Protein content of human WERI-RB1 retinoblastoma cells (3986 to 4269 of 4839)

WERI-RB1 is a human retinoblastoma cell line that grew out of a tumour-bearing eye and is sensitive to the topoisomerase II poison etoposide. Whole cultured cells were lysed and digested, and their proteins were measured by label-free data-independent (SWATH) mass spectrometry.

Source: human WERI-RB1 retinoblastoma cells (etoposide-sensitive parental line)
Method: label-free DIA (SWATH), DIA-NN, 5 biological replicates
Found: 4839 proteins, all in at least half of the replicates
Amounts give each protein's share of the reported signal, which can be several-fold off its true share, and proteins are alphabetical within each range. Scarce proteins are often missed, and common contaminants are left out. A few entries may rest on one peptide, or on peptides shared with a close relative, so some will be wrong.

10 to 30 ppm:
ABRAXAS2
ACADSB
ACSL6
ADAM17
AGO3/AGO2/AGO1
AMT
ANKMY2
ANKRD28
ARFGEF2
ARSB
ASXL2
ATF7IP
ATG7
ATL1
ATP8A2/ATP8A1
ATPAF2
ATXN2
B3GLCT
BAP1
BCAM
BIRC6
BLOC1S1
BLOC1S3
BNIP2
BORCS6
CAMK1
CAND2
CASC3
CASP7
CBX4
CCDC22
CCDC93
CCNA2
CD59
CD70
CDKN1A
CENPB
CENPQ
CERT1
CFAP36
CHCHD5
CLIP2/CLIP1
CLSTN1
CMC1
COG3
COG4
COMMD4
CSNK1E
CTNNB1
CTSH
CUEDC1
CYP27A1
DAG1
DCAF13
DDX52
DDX55
DDX59
DHCR7
DHX38
DIS3L2
DNAJC10
DNAJC5
DSCC1
DUS3L
EFL1
EIF4E2
ELAVL3
EMC7
ENGASE
EP300
EPHA4/EPHA6/EPHA2/…
ERCC2
ERGIC1
ERMP1
ERN1
EXOC2
FAM114A2
FAM89A
FBLN1
FILIP1L
FKBP7
FMC1
FNTB
FSD1
GATB
GFM2
GLT8D1
GOLPH3L
GPCPD1
GPD1L
GPN1
GPN3
GPX3
GSTK1
GTF2H2C/GTF2H2
HAUS3
HAUS5
HAUS8
HECTD1
HLTF
HMBOX1
HMMR
HNRNPA1L2/HNRNPA2B1/HNRNPA1
HOMEZ
HS2ST1
HSD17B7
IFI30
IFT74
ING3
INSM2
INTS14
IQCB1
IQSEC1
JAGN1
KATNB1
KCTD6
KEAP1
KIF14
KIF1B
KLHL7
LANCL2
LDHAL6B
LPGAT1
LPP
LRRC41
LRRC8A
MALT1
MAP2K4
MAP4K4
MAPRE2
MED17
MED28
MINPP1
MIOS
MIS18A
MOCS2
MORC3
MRPL34
MRPL48
MRPS30
MTMR12
MTRES1
MTX3
MYBBP1A
NACC1
NAV2
NBAS
NCK2
NCOA6
NEGR1
NEIL2
NFS1
NGLY1
NLRP7/NLRP2
NME4
NOL10
NOPCHAP1
NSA2
NSD3
NT5DC3
OCRL
ORC5
P3H1
PALS1
PARD3
PCGF2
PCLAF
PCYOX1L
PDLIM3
PHYHD1
PI4K2A
PIGT
PIP4K2C
PLEKHA1
PLK1
PLXNB2
PMM2
PODXL2
POLA1
POP1
PPFIA2/PPFIA1/PPFIA4/…
PPFIBP1
PPP6C
PPP6R2
PRKACB
PRPF40B
PSEN1/PSEN2
PSMD10
PTPRS
PUM3
QRSL1
RAB31/RAB22A
RAD51C
RAD54L2
RANBP9
RAP2A/RAP2C/RAP2B
REC8
RELA
REPIN1
RHOB
RNF13
RNF138
RPAP1
RPP25L
RPS6KA3
RPTOR
RREB1
SAP130
SARDH
SCRN2
SDHAF2
SERPINF1
SETMAR
SGCD
SGSH
SHOC2
SIGMAR1
SIL1
SINHCAF
SLC27A4
SLC38A10
SMPD4
SMYD3
SORCS2
SPAG5
SPATS2
SPPL2A
SRA1
ST6GALNAC5
STARD3NL
STX6
STX7
STXBP4
SUOX
SVBP
TAF8
TBP
TCEAL1
TCEAL3
TELO2
TEX10
TFCP2L1
TGS1
THRB
THTPA
TIMELESS
TIMM10B
TJP3
TMEM230
TMEM35A
TMUB1
TOMM6
TOR1A
TOR1AIP2
TRAPPC6B
TRIM3
TRIM32
TRIP12
TRIP4
TRMT1L
TRMT61B
TSC22D2
TSPAN13
TXNDC15
UBAP1
UBP1
UNC45A
USP15
UXT
VAC14
VIRMA
VPS52
WDR26
WDR4
WDR70
WDR74
XRCC4
YRDC
ZBTB18
ZFAND3
ZNF22
ZNF574
ZNF593
ZSCAN18